== Homo sapiens TMEFF2 Tomoregulin-2 ==

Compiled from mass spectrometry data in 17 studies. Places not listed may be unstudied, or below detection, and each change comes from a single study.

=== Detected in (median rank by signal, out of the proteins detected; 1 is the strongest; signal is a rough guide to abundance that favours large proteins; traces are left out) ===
  prostate | rank 440 of 2500 (1 study)
  sperm | rank 1600 of 5000 (4 studies, 930 to 2000)
  iPSC-derived neurons | rank 2100 of 7500 (2 studies, 1600 to 2500)
  induced neurons | rank 2900 of 8000 (2 studies, 2900 to 3000)
  midbrain organoids | rank 3100 of 6300 (1 study)
  cerebral organoids | rank 4300 of 6100 (1 study)

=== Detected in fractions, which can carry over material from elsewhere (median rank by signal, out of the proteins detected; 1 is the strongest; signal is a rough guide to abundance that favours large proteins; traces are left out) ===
  seminal plasma, extracellular vesicles | rank 110 of 720 (1 study)

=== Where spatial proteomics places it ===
  plasma membrane | iNeurons

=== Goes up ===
  Ngn2-induced neurons (18 days) vs hiPSCs, in human hiPSC-derived Ngn2-induced neurons vs human hiPSCs: 61-fold (n=2)
  9 days of differentiation vs undifferentiated iPSCs, in human iPSC-derived NGN2-induced glial-free excitatory neurons (igNeurons) differentiated from iPSCs: quantified only in Day 9 (n=3)
  day 15 vs day 9 of differentiation, in human iPSC-derived NGN2-induced glial-free excitatory neurons (igNeurons) differentiated from iPSCs: 2.8-fold (n=3)
  day 40 neurons vs undifferentiated iPSCs, in human iPSC-derived NGN2-induced glial-free excitatory neurons (igNeurons) differentiated from iPSCs: quantified only in Day 40 (n=3)
  day 14 of neuronal induction vs undifferentiated iPSCs, in human iPSC-derived cells carrying doxycycline-inducible NGN2, cultured feeder-free: quantified only in Day 14 neurons (n=3)
  day 7 of neuronal differentiation vs undifferentiated iPSCs, in human KOLF2.1J iPSCs differentiated into neurons in culture: quantified only in day 7 (n=5)
  day 10 of neuronal differentiation vs undifferentiated iPSCs, in human KOLF2.1J iPSCs differentiated into neurons in culture: quantified only in day 10 (n=5)
  day 14 of neuronal differentiation vs undifferentiated iPSCs, in human KOLF2.1J iPSCs differentiated into neurons in culture: quantified only in day 14 (n=5)
  day 21 of neuronal differentiation vs undifferentiated iPSCs, in human KOLF2.1J iPSCs differentiated into neurons in culture: quantified only in day 21 (n=5)
  day 28 of neuronal differentiation vs undifferentiated iPSCs, in human KOLF2.1J iPSCs differentiated into neurons in culture: quantified only in day 28 (n=5)
  day 15 of differentiation vs day 0, wild type, in human LUHMES cells differentiated towards neurons in culture: quantified only in WT day 15 (n=3)